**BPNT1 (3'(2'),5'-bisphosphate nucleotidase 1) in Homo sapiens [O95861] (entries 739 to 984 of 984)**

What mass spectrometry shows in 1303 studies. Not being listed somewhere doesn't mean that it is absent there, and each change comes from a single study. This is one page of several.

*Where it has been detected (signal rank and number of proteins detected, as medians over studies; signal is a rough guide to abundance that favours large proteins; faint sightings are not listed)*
- Tig120 fibroblasts  #2200 of 3500 (1 study)
- mesangial cells  #3100 of 6800 (1 study)
- spleen  #2100 of 3200 (1 study)
- ERα-CALUX cells  #2600 of 4700 (1 study)
- germinal vesicle oocytes  #3000 of 6000 (1 study)
- monocytes  #2300 of 3400 (2 studies, 1900 to 2600)
- pluripotent stem cell-derived neurons  #2500 of 4100 (1 study)
- placental villi (Homo sapiens with Zika virus)  #2200 of 3200 (1 study)
- SaOS-2 cells  #3300 of 7000 (1 study)
- SK-HEP-1 cells  #2400 of 3600 (1 study)
- SEM cells  #3600 of 8100 (1 study)
- HFFF-TERT fibroblasts (Homo sapiens with human cytomegalovirus)  #3100 of 5800 (1 study)
- H4 cells  #2900 of 5100 (1 study)
- TIG-3 cells  #3300 of 6700 (1 study)
- pluripotent stem cells  #3100 of 5600 (1 study)
- RH36 cells  #2700 of 4300 (1 study)
- HSMM-C3 cells  #2700 of 4100 (1 study)
- HMC3 cells  #3800 of 8100 (2 studies, 2400 to 5200)
- CuFi-5 cells  #2600 of 3700 (1 study)
- iPSC-derived cardiomyocyte differentiation culture  #2800 of 4400 (1 study)
- bladder cancer cell lines  #3000 of 4900 (1 study)
- N/TERT-1 keratinocytes  #3600 of 6900 (1 study)
- nasal mucosa  #2700 of 4000 (1 study)
- SCaBER cells  #3200 of 5400 (1 study)
- stem cell-derived cerebral organoids  #3200 of 5600 (1 study)
- CD34+ bone marrow cells  #2800 of 4100 (1 study)
- AMO-1 cells  #3200 of 5300 (1 study)
- fibroblasts (Homo sapiens with Human betaherpesvirus 5)  #3700 of 6900 (1 study)
- HLE-B3 cells  #3100 of 4600 (1 study)
- PEO1 cells  #3700 of 6300 (1 study)
- pelvis  #3600 of 5400 (1 study)
- aortic smooth muscle cells  #3500 of 5300 (1 study)
- pleura  #3800 of 5500 (1 study)

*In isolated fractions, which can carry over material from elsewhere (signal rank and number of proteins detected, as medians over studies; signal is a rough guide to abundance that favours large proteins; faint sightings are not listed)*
- MHCCLM3 cells, extracellular vesicles  #170 of 1500 (1 study)
- IMR-90 cells, soluble fraction  #480 of 7100 (1 study)
- MHCC97L cells, culture medium  #210 of 1100 (1 study)
- MHCC97L cells, extracellular vesicles  #280 of 1500 (1 study)
- MCF7 cells, cytosol  #210 of 810 (1 study)
- HEK293 cells, culture medium  #280 of 1300 (1 study)
- amniotic epithelial cells, culture medium  #240 of 890 (1 study)
- MCF10A cells, extracellular vesicles  #380 of 2100 (1 study)
- LS1034 cells, culture medium  #650 of 5700 (1 study)
- MIA PaCa-2 cells, soluble fraction  #410 of 2000 (1 study)
- LNCaP cells, extracellular vesicles  #580 of 3800 (1 study)
- MDA-MB-468 cells, culture medium  #480 of 2400 (1 study)
- brain microvascular endothelial cells, culture medium  #420 of 1700 (1 study)
- SW480 cells, culture medium  #730 of 5100 (1 study)
- seminal plasma, extracellular vesicles  #490 of 2200 (1 study)
- H1975 cells, culture medium  #360 of 1200 (1 study)
- H522 cells, culture medium  #370 of 1300 (1 study)
- iPSC-derived astrocytes, culture medium  #600 of 3100 (1 study)
- HPDE cells, culture medium  #480 of 2000 (1 study)
- HT-29 cells, culture medium  #510 of 2200 (1 study)
- Huh7 cells, culture medium  #410 of 1400 (1 study)
- HEK293T cells, REEP5-positive ER membrane vesicles  #660 of 3700 (1 study)
- HUVEC, culture medium  #610 of 3100 (1 study)
- glioblastoma cells, culture medium  #520 of 2300 (1 study)
- NCI-H2081 cells, culture medium  #420 of 1400 (1 study)
- RKO cells, culture medium  #530 of 2200 (1 study)
- HEK293 cells, cytosol  #680 of 3500 (1 study)
- MDA-MB-231 cells, culture medium  #620 of 2800 (2 studies, 600 to 630)
- Caco-2 cells, culture medium  #560 of 2100 (2 studies)
- LoVo cells, culture medium  #570 of 2100 (1 study)
- HEK293F cells, cytoplasm  #940 of 5700 (1 study)
- fibroblasts, cytosol  #980 of 6100 (1 study)
- 3D bone model, culture medium  #600 of 2300 (1 study)
- fibroblasts, cytosol (Homo sapiens with Murine respirovirus)  #990 of 5900 (1 study)
- MDA-MB-231 cells, sheddome supernatant  #580 of 2100 (1 study)
- U937 cells, culture medium  #600 of 2100 (1 study)
- COLO 205 cells, culture medium  #620 of 2200 (1 study)
- HCT116 cells, culture medium  #650 of 2400 (2 studies, 640 to 660)
- pancreatic cancer cell lines, culture medium  #870 of 4100 (1 study)
- NCI-H358 cells in decellularized lung scaffold, extracellular matrix extract (Homo sapiens with Rattus norvegicus)  #740 of 3000 (1 study)
- colorectal cancer organoids, culture medium  #830 of 3700 (1 study)
- ASC52telo cells, extracellular vesicles  #830 of 3700 (1 study)
- pancreatic ductal adenocarcinoma cells, secretome  #760 of 3100 (1 study)
- IMR-90 cells, insoluble fraction  #1200 of 7300 (1 study)
- bronchial epithelial cells, mucus  #880 of 4000 (1 study)
- neuroblastoma xenograft, plasma membrane  #940 of 4400 (1 study)
- MDA-MB-231 cells, cytosol  #920 of 4200 (1 study)
- HEK293 cells, soluble fraction  #940 of 4300 (1 study)
- nasal epithelial cells, mucus  #910 of 4000 (1 study)
- KM12L4a cells, culture medium  #760 of 2700 (1 study)
- white matter, extracellular vesicles  #860 of 3500 (1 study)
- MIA PaCa-2 cells, culture medium  #750 of 2500 (1 study)
- HEK293T cells, microsomes  #1200 of 6400 (1 study)
- PANC-1 cells, culture medium  #800 of 2800 (1 study)
- colorectal cancer cell lines, culture medium  #1000 of 4100 (1 study)
- SU-DHL-5 cells, chromatin  #920 of 3400 (1 study)
- HEK293F cells, cytosol  #850 of 2900 (1 study)
- spinal cord, synaptoneurosomes  #1200 of 5500 (1 study)
- HNSCC cell lines, culture medium  #900 of 3000 (1 study)
- cancer-associated fibroblasts, culture medium  #1200 of 4100 (1 study)
- lung cancer cell lines, culture medium  #1200 of 4100 (1 study)
- angular gyrus, Sarkosyl-soluble fraction  #1200 of 4000 (1 study)
- K562 cells, NP-40-soluble fraction  #1400 of 5400 (1 study)
- engineered vascular tissue, ECM-enriched extract (guanidine)  #1800 of 7800 (1 study)
- cerebral cortex, synaptoneurosomes  #1600 of 5400 (1 study)
- engineered vascular tissue, soluble extract  #2000 of 8100 (1 study)

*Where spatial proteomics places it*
- cytosol  U2OS cells, Flp-In 293 cells, HEK293 cells, SGBS adipocytes, SGBS preadipocytes, THP-1 cells, iNeurons, iPSC-CMs, CFBE41o- cells, A549 cells

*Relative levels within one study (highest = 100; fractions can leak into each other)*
- HCC1569 cells 100, HCC1187 cells 97, HCC70 cells 91, SK-BR-3 cells 85, down to BT-549 cells 48
- HCC2157 cells 100, MDA-MB-453 cells 90, HCC1599 cells 82, HCC1937 cells 69, down to BT-549 cells 53
- HT-29 cells 100, RKO cells 68, induced pluripotent stem cells 40
- SIG-M5 cells 100, OCI-AML2 cells 92, OCI-AML3 cells 73, Mono-Mac-6 cells 73, down to ML-2 cells 31
- A375 cells 100, SK-MEL-3 cells 85, SH-4 cells 68, G-361 cells 47, down to RPMI-7951 cells 28
- MN-60 cells 100, COG-LL-356h cells 57, SUP-B15 cells 57, COG-LL-402h cells 53, down to MOLT-14 cells 17
- MN-60 cells 100, COG-LL-402h cells 78, SUP-B15 cells 77, Kasumi-2 cells 73, down to COG-LL-317 cells 41
- TT cells 100, KYSE-270 cells 26, COR-L24 cells 19, SU.86.86 cells 15
- NUGC cells 100, MKN cells 32, HFE cells 20
- SK-N-AS cells 100, Jurkat cells 91, HEK293T cells 91, CAL-33 cells 47
- HEK293T cells 100, U2OS cells 57, HCT116 cells 55, RPE1 cells 46
- Hep3B cells 100, PLC/PRF/5 cells 88, HuH-1 cells 77, Huh7 cells 75, down to HuH-6 cells 23
- SK-MEL-2 cells 100, K562 cells 87, Jurkat cells 82, MCF7 cells 77, down to BLM cells 38
- Panc 10.05 cells 100, AsPC-1 cells 83, HPAC cells 75, MIA PaCa-2 cells 60, down to SW1990 cells 28
- LNCaP cells 100, HepG2 cells 64, RKO cells 54, K562 cells 51, down to GAMG cells 10
- Hep3B cells 100, PLC/PRF/5 cells 88, HuH-1 cells 78, Huh7 cells 75, down to Huh-6 cells 23
- NCI-H1975 cells culture medium 100, NCI-H1437 cells culture medium 58, NCI-H23 cells culture medium 38
- KURAMOCHI cells 100, CaOV3 cells 47, JHOC-5 cells 44, ES-2 cells 41, down to SK-OV-3 cells 20
- fractions of neural stem cells: cytosol 100, whole 82, nucleus 22
- MCF10A cells 100, MDA-MB-231 cells 49, BT-549 cells 27
- terminal ileum 100, proximal colon 44, distal colon 34
- fractions of HEK293T cells: microsomes 100, whole 79, SEC61b-positive ER membrane vesicles 52
- fractions of MDA-MB-231 cells: large extracellular vesicles 100, motile vesicles 92, blebbisomes 76, small extracellular vesicles 31

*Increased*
- human 22Rv1 prostate cancer cells; PeS-9 (4 µM, 48 h) vs DMSO vehicle: 1.6x (n=3)
- human A549 lung carcinoma cells (lysate); actinomycin D + nutlin-3a vs untreated: 12x (n=3)
- large extracellular vesicles isolated from blood plasma of healthy adults; 7 days storage vs immediate processing, citrate tube: quantified only in Citrate 7 d (n=3)
- surgically resected breast tissue from patients with triple-negative breast cancer; triple-negative breast tumor vs matched adjacent non-tumor tissue: 1.8x (n=9)
- human Calu-3 cells; SARS-CoV-2 infection (24 h) vs mock: 1.9x (n=3)
- human cerebral organoids derived from stem cells; day 70 vs day 0 of differentiation: 1.6x (n=4)
- human cerebral organoids derived from stem cells; day 120 vs day 0 of differentiation: 1.7x (n=4)
- differentiated epithelial cells of human colon organoids grown in vitro vs stem cells of human colon organoids grown in vitro; differentiated cells vs stem cells: 2x (n=3)
- human colorectal cancer patient-derived organoid cells; IKKα knockout vs wild type: 1.9x (n=3)
- 10-week cortical organoids differentiated from human induced pluripotent stem cells vs human induced pluripotent stem cells (UCLiOO017-A-1 line); cortical organoids (IDMA medium) vs undifferentiated iPSCs: 2.9x (n=3)
- 10-week cortical organoids differentiated from human induced pluripotent stem cells vs human induced pluripotent stem cells (UCLiOO017-A-1 line); cortical organoids (BrainPhys medium) vs undifferentiated iPSCs: 1.8x (n=3)
- human neural stem cells differentiated in culture for 14 days vs human neural stem cells in culture; 14 days of differentiation (PBS) vs undifferentiated: 1.9x (n=3)
- adipocytes differentiated in culture from stromal vascular fraction cells of human subcutaneous adipose tissue; rosiglitazone vs solvent control: 1.6x (n=7)
- embryoid bodies differentiated from human HS980 embryonic stem cells vs human HS980 embryonic stem cells; embryoid body differentiation vs undifferentiated stem cells: 1.4x (n=3)
- microdissected parenchymal regions of pancreas from pancreatic ductal adenocarcinoma patients; neoplastic parenchyma vs histologically healthy acinar parenchyma: 2.1x (n=9)
- human HCC827 lung adenocarcinoma cells; gefitinib-resistant HCC827/GR vs parental HCC827: 1.5x (n=3)
- human HEK293T cells; MG132 vs DMSO in cysteine-free medium: 1.6x (n=4)
- human HT29 colorectal cancer cells; PHD2 and GSTP1 double knockout vs control: 1.8x (n=3)
- human hTERT RPE-1 retinal pigment epithelial cells; ionizing radiation-induced senescence vs proliferating cells: 1.8x (n=4)
- human hiPSC-derived Ngn2-induced neurons vs human hiPSCs; Ngn2-induced neurons (18 days) vs hiPSCs: 5.3x (n=2)
- H9 human embryonic stem cells differentiating into induced neurons by NGN2 induction; day 1 vs day 0 of neuronal differentiation: 1.5x (n=2)
- H9 human embryonic stem cells differentiating into induced neurons by NGN2 induction; day 2 vs day 0 of neuronal differentiation: 1.8x (n=2)
- H9 human embryonic stem cells differentiating into induced neurons by NGN2 induction; day 4 vs day 0 of neuronal differentiation: 1.8x (n=2)
- H9 human embryonic stem cells differentiating into induced neurons by NGN2 induction; day 6 vs day 0 of neuronal differentiation: 1.9x (n=2); this study has 3 more such comparisons
- human iPSC-derived NGN2-induced glial-free excitatory neurons (igNeurons) differentiated from iPSCs; 9 days of differentiation vs undifferentiated iPSCs: 2.9x (n=3)
- human iPSC-derived NGN2-induced glial-free excitatory neurons (igNeurons) differentiated from iPSCs; day 40 neurons vs undifferentiated iPSCs: 2.3x (n=3)
- human iPSC-derived cells carrying doxycycline-inducible NGN2, cultured feeder-free; day 7 of neuronal induction vs undifferentiated iPSCs: 2.9x (n=3)
- human iPSC-derived cells carrying doxycycline-inducible NGN2, cultured feeder-free; day 14 of neuronal induction vs undifferentiated iPSCs: 2.1x (n=3)
- human iPSC-derived cardiomyocytes; day 60 vs day 5 of maturation, wild type: 8.6x (n=3)
- human iPSC-derived cardiomyocytes; day 60 vs day 5 of maturation, cTnC D65A mutant: 4.5x (n=3)
- human iPSC-derived endothelial cells vs human induced pluripotent stem cells; iPSC-derived endothelial cells (day 21) vs undifferentiated iPSCs: 2.6x (n=3)
- human induced pluripotent stem cells differentiated into keratinocytes in culture; day 17 of differentiation vs day 0: 2.4x (n=5)
- human KOLF2.1J iPSCs differentiated into neurons in culture; day 3 of neuronal differentiation vs undifferentiated iPSCs: 1.5x (n=5)
- human KOLF2.1J iPSCs differentiated into neurons in culture; day 7 of neuronal differentiation vs undifferentiated iPSCs: 2.7x (n=5)
- human KOLF2.1J iPSCs differentiated into neurons in culture; day 10 of neuronal differentiation vs undifferentiated iPSCs: 4.2x (n=5)
- human KOLF2.1J iPSCs differentiated into neurons in culture; day 14 of neuronal differentiation vs undifferentiated iPSCs: 4.5x (n=5); this study has 2 more such comparisons
- human jejunal enteroids derived from adult stem cells; basal-out suspension culture vs Matrigel culture, both in differentiation medium for 6 days: 3.4x (n=4)
- human jejunal enteroids derived from adult stem cells; apical-out suspension culture vs Matrigel culture, both in differentiation medium for 6 days: 4.8x (n=4)
- lysosomes isolated by Lyso-IP from human K562 CRISPRi cells (total lysosomal extract); ATP6V1E1 knockdown vs non-targeting control: 1.4x (n=3)
- immortalized human KM155C25 skeletal muscle satellite cells; differentiation day 4 (96 h) vs proliferating myoblasts (day -1): 1.4x (n=3)
- human LUHMES cells differentiated towards neurons in culture; day 15 of differentiation vs day 0, wild type: 2.6x (n=3)
- formalin-fixed paraffin-embedded non-small cell lung cancer tissue; lung adenocarcinoma vs squamous cell carcinoma: 1.6x (n=14)
- human MDA-MB-231 breast cancer cells; palbociclib (7 days) vs DMSO, in serum-containing medium: 1.3x (n=2)
- human MDA-MB-231 breast cancer cells; palbociclib (7 days) vs DMSO, serum-free medium for the last 24 h: 1.4x (n=3)
- serum-free culture medium of human MDA-MB-231 breast cancer cells; palbociclib (7 days) vs DMSO: 1.5x (n=3)
- monocyte-derived mature dendritic cells generated in culture from human blood; HSV-1 infection (8 h) vs mock infection: 3.3x (n=3)
- formalin-fixed paraffin-embedded pancreas tissue from people; acinar cell carcinoma vs normal: 1.8x (n=9)
- pancreatic cells differentiated in vitro from human embryonic stem cell line HUES8; day 59 duct-like organoids vs day 13 pancreatic progenitors: 1.6x (n=3)
- human PaTu-8902 pancreatic cancer cells; 5 uM brequinar (7 days) vs DMSO: 1.5x (n=3)
- human RC-K8 lymphoma cell clones; ZNF217 knockout vs wild type: 1.3x (n=4)
- human erythrocytes isolated from peripheral blood vs human circulating reticulocytes isolated from peripheral blood; erythrocytes vs circulating reticulocytes: 2.1x (n=4)
- sonicate fluid from arthroplasty components removed at revision surgery from people; periprosthetic joint infection vs non-infectious arthroplasty failure: 1.7x (n=24)
- post-mortem middle temporal lobe grey matter from human donors; early-onset Alzheimer's disease vs age-matched cognitively unimpaired younger controls: 1.7x (n=11)
- human wild-type THP-1 cells; PMA (24 h) vs untreated: 3.1x (n=4)
- urine of adult people; CKD stage 3 vs healthy controls: quantified only in CKD stage 3 (n=6)

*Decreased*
- human A549 lung carcinoma cells; PRDX6 knockdown vs control siRNA: 1.5x (n=3)
- human A549 lung carcinoma cells; PRDX6 knockdown vs control siRNA, both with 4 Gy ionizing radiation: 1.6x (n=3)
- albumin-depleted amniotic fluid from pregnant women; about 31-33 weeks vs about 20 weeks of gestation: 1.5x (n=7)
- extracellular vesicles isolated from human amniotic fluid; term vs second trimester gestation: 3.2x (n=6)
- primary B cells isolated from human peripheral blood and cultured; EBV infection (2 days) vs uninfected: 1.4x (n=3)
- primary B cells isolated from human peripheral blood and cultured; EBV infection (4 days) vs uninfected: 1.5x (n=3)
- primary B cells isolated from human peripheral blood and cultured; EBV infection (7 days) vs uninfected: 1.5x (n=3)
- human BT-549 breast cancer cells vs human MCF-10A breast epithelial cells; BT-549 triple-negative breast cancer cells vs non-tumorigenic MCF-10A cells: 3.3x (n=9)
- human CRL-1620 brain cancer cells; Plasmax vs DMEM culture medium: 1.5x (n=3)
- human neocortex-derived neuroepithelial stem cell cultures; 60 days of differentiation vs undifferentiated stem cells: 1.5x (n=3)
- human HEK293T cells; cPDS vs untreated: 1.5x (n=5)
- human HFF-1 foreskin fibroblasts; HCMV infection (72 h) vs mock, in wild-type cells: 1.5x (n=4)
- human HFFF-TERT fibroblasts; MG132 (from 2 h after infection) vs no MG132, in vaccinia virus infection at 12 h: 1.5x (n=3)
- infrarenal abdominal aorta tissue from human adults; aneurysm tissue without thrombus vs control aorta: 2.9x (n=5)
- human Ff-I01 iPSCs differentiated into hepatocyte-like cells in 2D culture; day 7 of differentiation vs day 0 iPSCs: 1.8x (n=3)
- human Ff-I01 iPSCs differentiated into hepatocyte-like cells in 2D culture; day 9 of differentiation vs day 0 iPSCs: 1.3x (n=3)
- human Ff-I01 iPSCs differentiated into hepatocyte-like cells in 2D culture; day 11 of differentiation vs day 0 iPSCs: 1.5x (n=3)
- human Ff-I01 iPSCs differentiated into hepatocyte-like cells in 2D culture; day 13 of differentiation vs day 0 iPSCs: 1.4x (n=3)
- human Ff-I01 iPSCs differentiated into hepatocyte-like cells in 2D culture; day 17 of differentiation vs day 0 iPSCs: 1.6x (n=2)
- adjacent non-tumour kidney tissue from patients with chromophobe renal cell carcinoma; chromophobe renal cell carcinoma tumour vs adjacent healthy kidney tissue: 1.8x (n=10)
- human LNCaP prostate cancer cells grown as 3D organoids in matrix; bicalutamide-resistant vs parental: 1.5x (n=4)
- early-stage non-small cell lung cancer tumours; squamous cell carcinoma vs adenocarcinoma: 1.3x (n=32)
- primary non-small cell lung tumours from patients; squamous cell carcinoma vs adenocarcinoma: 1.7x (n=24)
- human MDA-MB-231 breast cancer cells vs human MCF-10A breast epithelial cells; MDA-MB-231 triple-negative breast cancer cells vs non-tumorigenic MCF-10A cells: 2x (n=9)
- monocyte-derived myeloid cells from healthy human blood donors; CAF-induced MDSC vs immature dendritic cells: 2.1x (n=3)
- human OCI-Ly7 diffuse large B cell lymphoma cells; EZH2 inhibitor vs DMSO: 1.5x (n=4)
- orthotopic tumours from human LNCaP prostate cancer cells grown in the prostate of male nude mice; castration-resistant LNCaP-AI vs hormone-naive LNCaP tumours: 4.2x (n=3)
- formalin-fixed paraffin-embedded testis biopsies from men with azoospermia; hypospermatogenesis vs obstructive azoospermia with normal spermatogenesis: 1.9x (n=9)
- formalin-fixed paraffin-embedded testis biopsies from men with azoospermia; Sertoli cell only syndrome vs obstructive azoospermia with normal spermatogenesis: 2.5x (n=9)
- human UM-Chor1 chordoma cells expressing Cas9; TBXT-inhibiting DARPin D4 vs control DARPin E3_5, both with non-targeting sgRNA: 1.5x (n=3)
- tissue-engineered human veins; reconditioning with whole blood vs decellularized: 1.5x (n=15)

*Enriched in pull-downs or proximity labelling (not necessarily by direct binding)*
- human cerebrospinal fluid peptides in the flow-through of mixed-mode anion exchange glycopeptide enrichment; nanoparticle set A enrichment vs no nanoparticles: 5.8x (n=2)
- human cerebrospinal fluid peptides in the flow-through of mixed-mode anion exchange glycopeptide enrichment; nanoparticle set B enrichment vs no nanoparticles: 15x (n=2)
- pull-downs with recombinant AMP-Rlig1 from lysates of human HEK293 Rlig1-knockout cells vs pull-downs with beads alone from lysates of human HEK293 Rlig1-knockout cells; AMP-Rlig1 pull-down vs bead control, menadione-treated cells: 4x (n=3)
- pull-downs with recombinant K57A-Rlig1 from lysates of human HEK293 Rlig1-knockout cells vs pull-downs with beads alone from lysates of human HEK293 Rlig1-knockout cells; K57A-Rlig1 pull-down vs bead control, menadione-treated cells: 5x (n=3)
- anti-HA pull-downs from human HEK293T AIFM1 knockout cells; AIFM1-HA pull-down vs mock: 3.2x (n=4)

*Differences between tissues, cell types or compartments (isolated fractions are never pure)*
- extracellular vesicles isolated by density gradient from postmortem brain tissue of individuals with Alzheimer's disease; density fraction 4 (endo-lysosomal-enriched EVs) vs fraction 1 (plasma membrane-enriched EVs): 1.8x lower (n=8)
- extracellular vesicles isolated by density gradient from postmortem brain tissue of individuals with Alzheimer's disease; density fraction 7 (mitochondria-enriched EVs) vs fraction 4 (endo-lysosomal-enriched EVs): 1.7x lower (n=8)
- extracellular vesicles isolated by density gradient from postmortem brain tissue of individuals with Alzheimer's disease; density fraction 8 vs fraction 1: 3.6x lower (n=5)
- Homo sapiens CD4+ T cells; nucleus vs cytosol, resting cells: 3.7x lower (n=3)
- Homo sapiens CD4+ T cells; membrane/organelle fraction vs cytosol, resting cells: 2.3x lower (n=3)
- cortical brain tissue of healthy adult humans; isolated cerebral vessels vs bulk cortical tissue: 2.6x lower (n=4)
- conditioned medium of human DiFi colorectal cancer cells; supermeres vs extracellular vesicle pellet, 2D culture: quantified only in Supermere 2D (n=3)
- Homo sapiens; fibroblasts vs iPSCs: 1.3x higher (n=3)
- Homo sapiens; foreskin fibroblasts vs H9 embryonic stem cells: 1.5x higher (n=3)
- Homo sapiens; foreskin fibroblasts vs HS980 embryonic stem cells: 1.4x higher (n=3)
- Homo sapiens HEK293F cells; nuclear fraction vs cytoplasmic fraction: 8.1x lower (n=4)
- human HEK293T cells expressing cleavable epitope-tagged REEP5; microsomes vs cell lysate: 1.4x lower (n=3)
- Homo sapiens; hepatic stellate cells vs hepatocytes: 3.6x lower (n=3)
- Homo sapiens; HT-29 cells vs iPSCs: 2.5x higher (n=3)
- Homo sapiens; HUVECs vs iPSCs: 3x higher (n=3)
- Homo sapiens; hiPS cells vs HEK293 cells, both carrying inducible KRAB-dCas9: 12x lower (n=3)
- Homo sapiens iPSC-derived cortical neurons; neurites vs somata, wild-type ZNF804A: 1.7x higher (n=5)
- Homo sapiens; KURAMOCHI vs OVSAHO cells: 2.6x higher (n=6)
- Homo sapiens; KURAMOCHI vs NIHOVCAR3 cells: 2.6x higher (n=6)
- Homo sapiens; KURAMOCHI vs CAOV3 cells: 2.1x higher (n=6)
- Homo sapiens; liver sinusoidal endothelial cells vs hepatocytes: 3.5x lower (n=3)
- extracellular vesicles from human MDA-MB-231 breast cancer cells; MoVes vs small EVs: 3x higher (n=3)
- human neural stem cells; nucleus vs whole cell input: 3.3x lower (n=4)
- human neural stem cells; nucleus vs cytosol: 4.4x lower (n=4)
- Homo sapiens; RKO cells vs iPSCs: 1.7x higher (n=3)
- Homo sapiens; skull vs pelvis: 1.7x higher (n=15)
- laser-microdissected formalin-fixed post-mortem human brain tissue; white matter vs cortex in control brain: 1.8x higher (n=3)

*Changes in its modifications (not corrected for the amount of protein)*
- K245 acetylation (O95861): human HAP1 cells; HDAC3 knockout with catalytically inactive HDAC3 vs wild type: 1.4x lower (n=3)
- K274 acetylation (O95861): human HAP1 cells; HDAC3 knockout with catalytically inactive HDAC3 vs wild type: 1.6x lower (n=3)
- K40 acetylation (O95861): human HAP1 cells; HDAC3 knockout with catalytically inactive HDAC3 vs wild type: 1.5x lower (n=3)
- K49 acetylation (O95861): human HAP1 cells; HDAC3 knockout with catalytically inactive HDAC3 vs wild type: 1.9x lower (n=3)
- K49 ubiquitination (diGly remnant on lysine) (O95861): human SH-SY5Y cells; CCNF knockout vs wild type: 1.8x higher (n=4)